## Enterococcus faecalis excinuclease ABC subunit UvrA (uvrA)

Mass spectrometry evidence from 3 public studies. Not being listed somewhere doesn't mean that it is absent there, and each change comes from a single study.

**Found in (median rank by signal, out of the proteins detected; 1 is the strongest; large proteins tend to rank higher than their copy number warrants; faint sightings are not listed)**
* cultured cells	rank 330 of 1700 (3 studies, 81 to 1000)

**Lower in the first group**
* Enterococcus faecalis OG1RF cultures in BHI broth; 4 h vs 1 h after dilution into fresh BHI: 1.7× (n=3)
* Enterococcus faecalis OG1RF cultures in BHI broth; 6 h vs 1 h after dilution into fresh BHI: 2× (n=3)